# Leaf proteome of the unstressed Brassica napus parental line NJ4375 (1 to 211 of 634)

Leaves were taken from young oilseed rape plants of the line NJ4375, grown in half-strength Hoagland solution without added salt. NJ4375 is one parent of a hybrid that tolerates salt better than either parent.

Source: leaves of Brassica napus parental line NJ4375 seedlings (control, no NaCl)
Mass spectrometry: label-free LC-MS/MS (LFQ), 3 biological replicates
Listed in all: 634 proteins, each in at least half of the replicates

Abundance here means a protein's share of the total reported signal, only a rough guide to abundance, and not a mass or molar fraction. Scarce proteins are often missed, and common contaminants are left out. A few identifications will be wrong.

A0A075M5B7 (Ribulose bisphosphate carboxylase small chain 1B(RuBisCO small subunit 1B) (EC 4.1.1.39)): 11%; A0A078G944 (Photosystem I reaction center subunit II-1): 5.7%; A0A078D229 (Oxygen-evolving enhancer protein 1-1): 5.3%; A0A078IAV5 (Oxygen-evolving enhancer protein 3-2): 5.2%; A0A078JPL9 (Glyceraldehyde-3-phosphate dehydrogenase GAPB(EC 1.2.1.13)): 4%; D1L8M3 (ATP synthase subunit alpha(EC 3.6.3.14)): 3.8%; A0A078FAG6 (Peptidyl-prolyl cis-trans isomerase CYP20-3): 3.7%, found in 2 of 3; A0A078GN07 (Glyceraldehyde-3-phosphate dehydrogenase GAPA2(EC 1.2.1.13)): 2.8%; A0A078GTU7 (Thioredoxin superfamily protein): 2.6%; A0A078HM70 (ATP synthase subunit beta(EC 3.6.3.14)): 1.9%; A0A078H6F7 (Eukaryotic translation initiation factor 3 subunit I (eIF3i)): 1.9%, found in 2 of 3; D1L8Q5 (Cytochrome b559 subunit alpha): 1.6%; A0A078I6L6 (ATP synthase subunit beta-3(EC 3.6.3.14)): 1.6%; A0A078HR87 (Photosystem I reaction center subunit PSI-N, chloroplast, putative / PSI-N, putative (PSAN)): 1.3%; A0A078CFR4 (2-Cys peroxiredoxin BAS1-like): 1.2%; D1L8U0 (Photosystem I iron-sulfur center (EC 1.97.1.12)): 1.1%; A0A078FY57 (Cytochrome b6-f complex iron-sulfur subunit(EC 1.10.9.1)): 1.1%; A0A078ICG7 (Thioredoxin superfamily protein): 1%; A0A078HQX2 (Uridylyltransferase-like protein): 0.99%; A0A078HPN8 (Glutathione S-transferase DHAR1(EC 2.5.1.18)): 0.89%; A0A078EKV8 (Probable lactoylglutathione lyase): 0.86%; A0A078DV80 (Ribulose bisphosphate carboxylase/oxygenase activase): 0.85%; A0A078JMY8 (1-Cys peroxiredoxin PER1 (EC 1.11.1.15)): 0.82%; A0A078E310 (Chloroplast stem-loop binding protein of 41 kDa b): 0.8%; A0A078HXC0 (Ferredoxin-dependent glutamate synthase 1 (EC 1.4.7.1)): 0.8%; A0A078HH45 (Phosphoglycolate phosphatase 1B(EC 3.1.3.18)): 0.75%.
A0A078DJ04 (Chloroplast stem-loop binding protein of 41 kDa a): 0.73%; A0A078GUA1 (Thiamine thiazole synthase): 0.73%; A0A078DIH4 (Elongation factor 1-alpha): 0.71%; A0A078HBB1 (Chlorophyll a-b binding protein): 0.71%; A0A078GBR6 (Cytochrome b6-f complex iron-sulfur subunit): 0.66%; A0A078HP93 (Putative alpha-xylosidase 2 (EC 3.2.1.177)): 0.51%; A0A075M9F1 (Ribule bisphphate carboxylase small chain): 0.5%; A0A078J638 (Aminotransferase like protein): 0.45%; Q71SX0 (Ribulose bisphosphate carboxylase large chain (RuBisCO large subunit) (EC 4.1.1.39)): 0.42%; A0A078CSV9 (Eukaryotic aspartyl protease family protein): 0.41%; A0A078DC67 (Chaperone protein ClpC1): 0.35%; A0A078IL52 (40S ribosomal protein Sa-1 (Laminin receptor homolog) (p40)): 0.34%; A0A078DB19 (50S ribosomal protein L12-1): 0.33%; A0A078J5B2 (Thioredoxin M2(AtTrxm2)): 0.31%; A0A078HY18 (Ferredoxin--NADP reductase, leaf isozyme 2(EC 1.18.1.2)): 0.3%; A0A078D269 (Bifunctional inhibitor/lipid-transfer protein/seed storage 2S albumin superfamily protein): 0.3%; A0A078F449 (Peroxidase 34 (Atperox P34) (EC 1.11.1.7) (ATPCb)): 0.3%; A0A078FUA5 (20 kDa chaperonin): 0.3%; A0A078IYV7 (V-type proton ATPase subunit B3): 0.29%; D1L8Q1 (Cytochrome f): 0.29%; A0A078EH61 (Elongation factor Tu): 0.28%; A0A078FC13 (Tyrosine transaminase family protein): 0.27%; A0A078IDN6 (Peptidyl-prolyl cis-trans isomerase CYP19-1 (EC 5.2.1.8)): 0.27%; A0A078HC82 (Monodehydroascorbate reductase (EC 1.6.5.4)): 0.27%; A0A078EL46 (CDP-diacylglycerol--inositol 3-phosphatidyltransferase 1): 0.27%; V9M3R3 (Glutamine synthetase cytosolic isozyme 1-4 (EC 6.3.1.2)): 0.26%.
A0A078G9N9 (Chloroplast thylakoid lumen protein): 0.25%; A0A078FFZ8 (Fructose-bisphosphate aldolase 8, cytosolic(EC 4.1.2.13)): 0.25%; Q9XFW3 (Malate dehydrogenase 2, glyoxysomal): 0.25%; Q9M462 (Glucose-1-phosphate adenylyltransferase small subunit, chloroplastic): 0.25%; A0A078GPA8 (Photosystem I reaction center subunit III(PSI-F)): 0.23%; C3S7H3 (Probable peroxygenase 3 (EC 1.11.2.3)): 0.23%, found in 2 of 3; Q42624 (Glutamine synthetase, chloroplastic): 0.23%; A0A078BZH8 (CBS domain-containing protein CBSX3): 0.22%; A0A078HJ36 (5-methyltetrahydropteroyltriglutamate--homocysteine methyltransferase 1 (EC 2.1.1.14)): 0.22%; A0A078HL04 (Peptidyl-prolyl cis-trans isomerase (EC 5.2.1.8)): 0.21%; A0A078HUE6 (60S ribosomal protein L7-2): 0.21%, found in 2 of 3; A0A078I782 (50S ribosomal protein L12-2(CL12-B)): 0.21%; P93063 (GDSL esterase/lipase): 0.21%; A0A078EX91 (F10K1.25 protein): 0.2%; O48563 (Probable mediator of RNA polymerase II transcription subunit 37e): 0.2%; A0A078EYK8 (50S ribosomal protein L5): 0.2%; D1L8P4 (ATP synthase epsilon chain): 0.2%; A0A078GZ50 (Peptidyl-prolyl cis-trans isomerase FKBP16-3(EC 5.2.1.8)): 0.2%; A0A078G0R3 (Ferredoxin--NADP reductase, leaf isozyme 1(EC 1.18.1.2)): 0.19%, found in 2 of 3; A0A078IMT1 (40S ribosomal protein S16-3): 0.19%, found in 2 of 3; A0A078FS01 (Triosephosphate isomerase): 0.19%; A0A078GQJ3 (60S ribosomal protein L17-1): 0.18%, found in 2 of 3; A0A078HJV7 (Formate--tetrahydrofolate ligase (EC 6.3.4.3)): 0.18%; A0A078FUJ1 (Probable plastid-lipid-associated protein 1): 0.18%; A0A078JLI7 (Photosystem I reaction center subunit VI-2(PSI-H1)): 0.18%; A0A078EBY3 (Putative receptor-interacting protein): 0.18%.
Q6LD03 (Calmodulin 5): 0.18%; A0A078ISK0 (F9L1.8 protein): 0.17%; A0A078FJM7 (Eukaryotic aspartyl protease family protein(Nucleoid DNA-binding-like protein)): 0.16%; A0A078C0M4 (Leucine aminopeptidase 2): 0.16%; R4HEW0 (Epithiospecifier protein): 0.16%; A0A078BV89 (Serine carboxypeptidase-like 29): 0.16%; A0A078FWM7 (T-complex protein 1 subunit gamma (TCP-1-gamma)): 0.15%, found in 2 of 3; A0A078G9S1 (Thylakoid lumenal 19 kDa protein(P19)): 0.15%; A0A078BXJ1 (Probable glucan endo-1,3-beta-glucosidase BG3 (EC 3.2.1.39)): 0.15%; A0A078IBV1 (30S ribosomal protein S19): 0.15%; A0A078CGH1 (Asparagine--tRNA ligase): 0.15%; A0A078FEB8 (Uncharacterized protein At5g02240): 0.15%; A0A078I302 (Thylakoid lumen 18.3 kDa protein): 0.15%; A0A078J4F3 (Photosystem I chlorophyll a/b-binding protein 3-1): 0.14%; Q42386 (Protein COLD-REGULATED 15B): 0.14%; A0A078GLA7 (Protein MET1): 0.14%; A0A078JGT8 (Phosphoglucomutase(PGM) (EC 5.4.2.2)): 0.14%; A0A078J6J2 (Fructose-1,6-bisphosphatase): 0.14%; A0A078EIW9 (2-Cys peroxiredoxin BAS1): 0.14%, found in 2 of 3; A0A078JYL0 (50S ribosomal protein L6(Protein EMBRYO DEFECTIVE 2394)): 0.14%; A0A078GR87 (Peroxiredoxin IIF): 0.13%; A0A078CTQ2: 0.13%, found in 2 of 3; A0A078JZC4 (Myrosinase 1): 0.13%; A0A078DKW5 (NAD(P)-linked oxidoreductase superfamily protein): 0.13%; A0A078HTM7 (Growth-regulating factor 6): 0.13%; A0A078DQX4 (ATP synthase gamma chain 1(F-ATPase gamma subunit 1)): 0.13%.
A0A078HLB8 (Plastid transcriptionally active 17): 0.13%; A0A078EJB3: 0.13%; Q6YSN4 (ATP synthase subunit alpha): 0.12%; Q9ZP29 (Fructose-1,6-bisphosphatase): 0.12%; A0A078DEX3 (60S ribosomal protein L9-1): 0.11%; A0A078EU32 (NAD(P)-linked oxidoreductase superfamily protein): 0.11%; A0A078GYR5 (50S ribosomal protein L9(CL9)): 0.11%; A0A078EEA8 (Probable carotenoid cleavage dioxygenase 4): 0.1%; D1L8S4 (50S ribosomal protein L14): 0.1%; A0A078JIF1 (Chaperone protein dnaJ 3): 0.1%; A0A078IA67 (40S ribosomal protein S5-1): 0.099%; A0A078G6Z6 (50S ribosomal protein L2): 0.099%; A0A078I2J6 (20 kDa chaperonin): 0.098%, found in 2 of 3; D1L8M7 (30S ribosomal protein S2): 0.097%; A0A078E9N5 (ATP-dependent zinc metalloprotease FTSH 5): 0.097%; A0A078JF18 (Uncharacterized protein At2g37660): 0.095%; A0A078DAB3 (GDP-mannose 3,5-epimerase GDP-Man 3,5-epimerase): 0.095%; A0A078FDP4 (Glucose-6-phosphate isomerase 1(GPI 1) (EC 5.3.1.9)): 0.094%; A0A078FZ01 (40S ribosomal protein S17-2): 0.091%; A0A078F4R9 (50S ribosomal protein L4): 0.091%; A0A078C236 (Germin-like protein subfamily 3 member 3): 0.089%; A0A078J0K8 (Calvin cycle protein CP12-1(CP12 domain-containing protein 1)): 0.088%; A0A078JZE3 (NADH dehydrogenase [ubiquinone] iron-sulfur protein 8-A(EC 1.6.5.3)): 0.086%, found in 2 of 3; A0A078I8Z6 (Chlorophyll a-b binding protein 4(LHCI type III CAB-4)): 0.086%; A0A078F5X4 (Formate dehydrogenase (FDH) (EC 1.17.1.9)): 0.085%; A0A078HDR3 (Translationally-controlled tumor protein 1 (TCTP1)): 0.084%.
A0A078DNG8 (Chlorophyll a-b binding protein CP26): 0.082%; A0A078FV38 (Chlorophyll a-b binding protein 3): 0.082%; A0A078E141 (L-ascorbate peroxidase 1): 0.082%; C0KJK7 (Growth-regulating factor 9): 0.082%; A0A078FUV8 (Malate dehydrogenase 1 (EC 1.1.1.37)): 0.081%; A0A078EZW2 (Ribulose bisphosphate carboxylase/oxygenase activase): 0.081%; A0A078CX41 (DEAD-box ATP-dependent RNA helicase 3): 0.08%; A0A078DM31 (ATP-dependent Clp protease proteolytic subunit 5): 0.079%; A0A078JT23 (Thioredoxin F2): 0.077%; A0A078HC00 (GDSL-like Lipase/Acylhydrolase superfamily protein): 0.076%; A0A078EAG1 (Alpha-glucan phosphorylase 2): 0.074%; A0A078GH13 (40S ribosomal protein S3-2): 0.074%; A0A078IKT4 (NAD(P)H-quinone oxidoreductase subunit M): 0.074%; A0A078JBF0 (Quinone reductase family protein): 0.072%; A0A078J4C5 (Aldehyde dehydrogenase 2B7): 0.071%; A0A078EXW3 (Pyruvate dehydrogenase E1 component subunit beta-1): 0.071%; A0A078GEC9 (Presequence protease 1): 0.07%; A0A078DL01 (Photosystem II repair protein PSB27-H1): 0.066%; A0A078EPB1 (Triosephosphate isomerase): 0.066%; A0A078IVX8 (60S acidic ribosomal protein P0-2): 0.066%; A0A078CYV6 ((3R)-hydroxymyristoyl-[acyl carrier protein] dehydratase-like protein): 0.065%; A0A078C4S3 (40S ribosomal protein S4-1): 0.065%; A0A078C4B3 (Bifunctional L-3-cyanoalanine synthase/cysteine synthase C1): 0.064%; A0A078IQZ7 (60S ribosomal protein L31-3): 0.063%, found in 2 of 3; A0A078IFV3 (10 kDa chaperonin 2): 0.063%; A0A078JJ38 (Glycine cleavage system H protein 1): 0.063%.
A0A078C8P7 (Thioredoxin-like protein): 0.062%; A0A078HBD2 (Nucleoid-associated protein At2g24020(Suppressor of tic40 protein 2)): 0.062%; A0A078G5R0 (Aldehyde dehydrogenase 11A3): 0.062%; A0A078JS81 (Dimethylallyl, adenosine tRNA methylthiotransferase): 0.062%; Q39336 (Small ribosomal subunit protein RACK1): 0.06%; A0A078CNC7 (Chlorophyll a-b binding protein): 0.059%; A0A078HGM9 (Elongation factor P (EF-P) family protein (Putative elongation factor P): 0.059%; A0A078DGN3 (General regulatory factor 1): 0.058%; A0A078FU78 (Protein PROTON GRADIENT REGULATION 5): 0.058%; Q9S9G0 (Glutamine synthetase cytosolic isozyme 1-3 (GS1) (EC 6.3.1.2)): 0.058%, found in 2 of 3; A0A078GJX5 (Succinate--CoA ligase): 0.058%; A0A078JEX0 (Alanine:glyoxylate aminotransferase 2): 0.057%; A0A078CPW9 (60S ribosomal protein L30-2): 0.057%; A0A078CTN4 (Photosynthetic NDH subunit of lumenal location 5): 0.056%; A0A078EDU3: 0.056%, found in 2 of 3; A0A078J7F1 (Spermidine synthase 1 (SPDSY 1) (EC 2.5.1.16)): 0.055%; A0A078DDS9 (Succinate-semialdehyde dehydrogenase): 0.055%; A0A078FXM1 (Cysteine synthase/chromoplastic (EC 2.5.1.47)): 0.055%; A0A078GF67 (Calvin cycle protein CP12-2(CP12 domain-containing protein 2)): 0.055%; A0A078EWE0 (Leucine-rich repeat (LRR) family protein): 0.054%; A0A078I296 (Photosystem I chlorophyll a/b-binding protein 2): 0.054%; A0A078F9X4 (50S ribosomal protein L10(CL10)): 0.054%; A0A078HZT2 (Glutamate--glyoxylate aminotransferase 2): 0.053%; A0A078CEH0 (Annexin D1): 0.053%; A0A078DWY1 (50S ribosomal protein L11): 0.053%; A0A078G525 (Ribulose bisphosphate carboxylase/oxygenase activase): 0.053%.
A0A078DWP6: 0.053%; A0A078H9L4 (Cysteine protease RD19A (EC 3.4.22.-)): 0.052%, found in 2 of 3; A0A078FIZ0 (Alcohol dehydrogenase class-3 (EC 1.1.1.1)): 0.052%; A0A078IJU5 (Serine hydroxymethyltransferase 1 (EC 2.1.2.1)): 0.051%; A0A078HX00 (40S ribosomal protein S3a-2): 0.05%; A0A078FC93 (Eukaryotic initiation factor 4A-1 (EC 3.6.4.13)): 0.05%; Q2EGT6 (Glutathione S-transferase U20 (AtGSTU20) (EC 2.5.1.18)): 0.05%; A0A078DXA3 (Ribosome-recycling factor, chloroplastic): 0.05%; A0A078J7N7 (Elongation factor 1-delta 1 (EF-1-delta 1)): 0.05%; A0A078JEK3 (SOUL heme-binding family protein): 0.049%; A0A078J0C0 (Thylakoid lumenal 15 kDa protein 1): 0.049%; A0A078HES6 (Alpha-L-arabinofuranosidase 1): 0.049%, found in 2 of 3; A0A078FAA0 (Oxygen-evolving enhancer protein 2-1(OEE2)): 0.048%; A0A078EV11 (Monocopper oxidase-like protein SKU5): 0.048%, found in 2 of 3; A0A078I0P2 (Peptidylprolyl isomerase (EC 5.2.1.8)): 0.047%; A0A078EN13 (Superoxide dismutase): 0.047%, found in 2 of 3; A0A078FWX6 (Chlorophyll a-b binding protein): 0.047%; A0A078J8F9 (PsbP-like protein 1(OEC23-like protein 4)): 0.047%; A0A078GRS2 (Ribosomal protein L5): 0.046%; A0A078IPH5 (20 kDa chaperonin (Ch-CPN10)): 0.046%; A0A078I219 (UDP-glucose pyrophosphorylase 2): 0.046%; A0A078E5D5 (Receptor for activated C kinase 1B): 0.045%; A0A078I5L3 (N-acetyl-gamma-glutamyl-phosphate reductase): 0.045%; A0A078IG58 (Transketolase-2): 0.045%; A0A078G9V3 (Chloroplastic lipocalin): 0.045%; A0A078F2K9 (Rhodanese-like domain-containing protein 4): 0.045%.
Q96540 (Ferritin-1, chloroplastic): 0.044%; A0A078H0W7 (ATP-dependent Clp protease proteolytic subunit-related protein 3): 0.044%; A0A078BZ09 (Serine carboxypeptidase-like 35): 0.044%.

The RuBisCO small chain leads the list. Below it come photosystem I and oxygen-evolving enhancer subunits, chloroplast GAPDH and ATP synthase, which is typical of green leaf tissue. Redox proteins such as 2-Cys peroxiredoxin, dehydroascorbate reductase (DHAR1) and thioredoxins also rank highly.